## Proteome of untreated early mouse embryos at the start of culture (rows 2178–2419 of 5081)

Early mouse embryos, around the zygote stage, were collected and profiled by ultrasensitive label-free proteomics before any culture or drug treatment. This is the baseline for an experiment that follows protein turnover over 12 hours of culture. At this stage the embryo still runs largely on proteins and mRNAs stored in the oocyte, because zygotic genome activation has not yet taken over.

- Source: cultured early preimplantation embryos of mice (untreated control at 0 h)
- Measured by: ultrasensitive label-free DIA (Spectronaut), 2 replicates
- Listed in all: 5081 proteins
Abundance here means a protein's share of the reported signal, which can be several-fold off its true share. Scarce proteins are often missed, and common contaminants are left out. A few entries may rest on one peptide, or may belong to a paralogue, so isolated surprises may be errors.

- Sarnp | 31 ppm
- Upf2 | 31 ppm
- Chmp3 | 31 ppm
- Insrr | 31 ppm, found in 1 of 2
- Wdhd1 | 31 ppm
- Rnf25 | 30 ppm
- Hspbap1 | 30 ppm
- Uqcrh | 30 ppm
- Fn3krp | 30 ppm
- Gapvd1 | 30 ppm
- Lrrfip2 | 30 ppm
- Atp6ap1 | 30 ppm
- Ndufaf5 | 30 ppm
- Mars1 | 30 ppm
- Apip | 30 ppm
- Prpf8 | 30 ppm
- Dctn1 | 30 ppm
- Ap3d1 | 30 ppm
- Cmc1 | 30 ppm
- Sf3a1 | 30 ppm
- Tsfm | 30 ppm
- Vti1a | 30 ppm
- Napg | 30 ppm
- Tjp1 | 30 ppm
- Cops7b | 30 ppm
- Heatr6 | 30 ppm
- Nxn | 30 ppm
- Phf13 | 30 ppm
- Znf207 | 30 ppm
- Prmt1 | 30 ppm
- Prpf40a | 30 ppm
- Cutc | 30 ppm
- Rtn3 | 30 ppm
- Resf1 | 30 ppm
- Lancl2 | 30 ppm
- Rps27 | 30 ppm
- Top2a | 30 ppm
- Gcdh | 30 ppm
- Arpp19 | 30 ppm
- Gstk1 | 30 ppm
- Galnt2 | 30 ppm
- Tdrd3 | 30 ppm
- Cep57l1 | 30 ppm
- Dazap1 | 30 ppm
- Sdad1 | 30 ppm
- Agfg1 | 29 ppm
- Entpd6 | 29 ppm
- Epb41l5 | 29 ppm
- Cirbp | 29 ppm
- Oog2 | 29 ppm
- Ykt6 | 29 ppm
- Stard3nl | 29 ppm
- Fry | 29 ppm, found in 1 of 2
- Ankrd44 | 29 ppm
- Slc35f6 | 29 ppm
- Ndufs6 | 29 ppm
- Oog3 | 29 ppm
- Cr1l | 29 ppm
- Fam91a1 | 29 ppm
- Usp48 | 29 ppm
- Pmpcb | 29 ppm
- Ckap2 | 29 ppm
- Tmem19 | 29 ppm
- Vps45 | 29 ppm
- Asph | 29 ppm
- Csnk1e | 29 ppm
- Scamp2 | 29 ppm
- Fdft1 | 29 ppm
- Fasn | 29 ppm
- Vps11 | 29 ppm
- Snrpb | 29 ppm
- Pelo | 29 ppm
- Slc25a44 | 29 ppm
- Mapkap1 | 29 ppm
- Fars2 | 29 ppm
- Gtf2a2 | 29 ppm
- Vipas39 | 29 ppm
- Set | 29 ppm
- Ilf2 | 28 ppm
- Mctp2 | 28 ppm
- Dctn3 | 28 ppm
- Smyd3 | 28 ppm
- Plod2 | 28 ppm
- Fdxr | 28 ppm
- Oxa1l | 28 ppm
- Chmp5 | 28 ppm
- Pcyox1 | 28 ppm
- Kif5b | 28 ppm
- Siah1b | 28 ppm
- Fnta | 28 ppm
- Cnpy4 | 28 ppm
- Septin11 | 28 ppm
- Med18 | 28 ppm
- Hjurp | 28 ppm
- Itgb1 | 28 ppm
- Snrnp27 | 28 ppm
- Celf2 | 28 ppm
- Mon2 | 28 ppm
- Cd9 | 28 ppm
- Mta3 | 28 ppm
- Arl8a | 28 ppm
- Abcb7 | 28 ppm
- Pabpn1l | 28 ppm
- Gmfb | 28 ppm
- Alg8 | 28 ppm
- Slc25a20 | 28 ppm
- Slc23a2 | 28 ppm
- Timmdc1 | 28 ppm
- Fntb | 28 ppm
- Reep4 | 28 ppm
- Stk25 | 28 ppm
- Syvn1 | 28 ppm
- Ccdc124 | 28 ppm
- Med11 | 28 ppm
- Commd2 | 28 ppm
- Snrpd1 | 28 ppm
- Lars2 | 27 ppm
- Pcm1 | 27 ppm
- Tiprl | 27 ppm
- Igf2r | 27 ppm
- Smim20 | 27 ppm
- Polr2i | 27 ppm
- Nobox | 27 ppm
- Gcc2 | 27 ppm
- Ube4a | 27 ppm
- Gga3 | 27 ppm
- Dctn4 | 27 ppm
- Grb2 | 27 ppm
- Chkb | 27 ppm
- Dcaf7 | 27 ppm
- Eif3m | 27 ppm
- Gltp | 27 ppm
- Etfdh | 27 ppm
- Hnrnpa1 | 27 ppm
- Derl3 | 27 ppm
- Rassf5 | 27 ppm
- Cox7a2 | 27 ppm
- Nkiras1 | 27 ppm
- Agr3 | 27 ppm
- Phf14 | 27 ppm
- Fbxo3 | 27 ppm
- Ssh3 | 27 ppm
- Erp44 | 27 ppm
- Eif3k | 27 ppm
- Traf3ip2 | 27 ppm
- Pex26 | 27 ppm
- Ptgfrn | 27 ppm
- Bsdc1 | 27 ppm
- Ahsa2 | 27 ppm
- Eps15 | 27 ppm
- Sh3yl1 | 27 ppm
- Tbc1d9b | 27 ppm
- Ube2l3 | 27 ppm
- Pak2 | 27 ppm
- Prkaca | 27 ppm
- Med10 | 27 ppm
- Cnpy2 | 27 ppm
- Sergef | 27 ppm
- Slc7a6 | 27 ppm
- Zdhhc13 | 27 ppm
- Cisd2 | 27 ppm
- Wipi2 | 27 ppm
- Capza2 | 26 ppm
- Pdlim7 | 26 ppm
- Cuta | 26 ppm
- Supt6h | 26 ppm
- Dclk1 | 26 ppm
- Tubg2 | 26 ppm
- Itpk1 | 26 ppm
- Vps72 | 26 ppm
- Ldhd | 26 ppm
- Clcc1 | 26 ppm
- Trim11 | 26 ppm
- Tiparp | 26 ppm
- Hint2 | 26 ppm
- Fkbp5 | 26 ppm
- Pacrgl | 26 ppm
- Arl1 | 26 ppm
- Usp2 | 26 ppm
- Ssr3 | 26 ppm
- Parg | 26 ppm
- Fabp9 | 26 ppm, found in 1 of 2
- Pygm | 26 ppm
- Numa1 | 26 ppm
- Atp2b1 | 26 ppm
- Sap30bp | 26 ppm
- Ahcyl1 | 26 ppm
- Mtpn | 26 ppm
- Fam221a | 26 ppm
- Hacd3 | 26 ppm
- Slc25a17 | 26 ppm
- Lap3 | 26 ppm
- Irgq | 26 ppm, found in 1 of 2
- Atp13a1 | 26 ppm
- Cwc27 | 26 ppm
- Fignl1 | 26 ppm
- Znf451 | 26 ppm
- Far1 | 26 ppm
- Cpeb1 | 26 ppm
- Pip5k1a | 26 ppm
- Fbxo9 | 26 ppm
- Smug1 | 26 ppm
- Bpnt1 | 26 ppm
- Blm | 25 ppm
- Alg1 | 25 ppm
- Ppp1r10 | 25 ppm
- Mtr | 25 ppm
- Jag1 | 25 ppm
- Nudt8 | 25 ppm
- Ubr2 | 25 ppm
- Rae1 | 25 ppm
- Pstpip1 | 25 ppm
- Mospd1 | 25 ppm
- Tmpo | 25 ppm
- Trappc6b | 25 ppm
- Kars1 | 25 ppm
- Ice1 | 25 ppm
- Dennd11 | 25 ppm
- Fam50a | 25 ppm
- Isoc1 | 25 ppm
- Coa7 | 25 ppm
- Gsta2 | 25 ppm
- Carmil1 | 25 ppm
- Hnrnpab | 25 ppm
- Snu13 | 25 ppm
- Otub2 | 25 ppm
- Nsmce3 | 25 ppm
- Zbtb8os | 25 ppm
- Stx2 | 25 ppm
- Tspan3 | 25 ppm
- Diras2 | 25 ppm
- Wasf2 | 25 ppm
- Pank3 | 25 ppm, found in 1 of 2
- Tinf2 | 25 ppm
- Erh | 25 ppm
- Eml4 | 25 ppm
- Carnmt1 | 25 ppm
- Lhfpl2 | 25 ppm
- Cdh1 | 25 ppm
- Tmed4 | 25 ppm
- Gdap1 | 25 ppm
- Ssbp1 | 25 ppm